## ube2g1b – Ubiquitin-conjugating enzyme E2 G1, Danio rerio [Q7ZW32]

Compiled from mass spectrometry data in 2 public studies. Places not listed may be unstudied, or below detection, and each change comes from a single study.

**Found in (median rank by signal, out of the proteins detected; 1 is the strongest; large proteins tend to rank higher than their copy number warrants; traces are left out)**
* PAC2 cells; #2300 of 6400 (1 study)
* larval trunk; #3300 of 6800 (1 study)

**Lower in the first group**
* zebrafish PAC2 embryonic cell line cultured cells; day 14 (stationary phase) vs day 8 (exponential phase): 4.3× (n=4)
* zebrafish PAC2 embryonic cell line cultured cells; day 18 (early stationary phase) vs day 7 (mid-exponential phase): 3.2× (n=3)